DARS2 (Aspartyl-tRNA synthetase 2, mitochondrial) in Chlorocebus sabaeus

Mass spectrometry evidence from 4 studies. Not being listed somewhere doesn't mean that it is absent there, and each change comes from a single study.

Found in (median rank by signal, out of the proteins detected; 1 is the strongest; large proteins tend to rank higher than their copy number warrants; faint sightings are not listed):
  Vero E6 cells (Chlorocebus sabaeus with Severe acute respiratory syndrome coronavirus 2); rank 1300 of 4400 (3 studies, 1000 to 2500)
  Vero E6 cells; rank 1600 of 5100 (2 studies, 720 to 2400)
  COS-7 cells; rank 3800 of 7900 (1 study)